**Enterococcus faecalis UPF0340 protein EF_1967 (EF_1967) [Q833I5]**

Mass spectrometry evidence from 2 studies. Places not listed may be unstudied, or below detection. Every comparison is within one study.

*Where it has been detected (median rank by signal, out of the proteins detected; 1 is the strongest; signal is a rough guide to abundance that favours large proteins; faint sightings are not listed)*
• cultured cells — #820 of 1700 (1 study)

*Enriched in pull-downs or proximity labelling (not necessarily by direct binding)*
• probe A-PM-P1 50 µM vs DMSO — probe-labelled Enterococcus faecalis V583 cells, avidin pull-down — 5.9× (n=3)
• probe A-PM-P2 50 µM vs DMSO — probe-labelled Enterococcus faecalis V583 cells, avidin pull-down — 2× (n=4)